# Macaca fascicularis TOP2B (DNA topoisomerase 2)

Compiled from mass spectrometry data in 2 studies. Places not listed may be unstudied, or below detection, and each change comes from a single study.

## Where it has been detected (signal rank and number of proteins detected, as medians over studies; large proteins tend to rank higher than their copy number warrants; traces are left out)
- cerebral cortex — #2400 of 5300 (1 study)
- liver — #2700 of 4300 (1 study)
- spinal cord — #3000 of 5200 (1 study)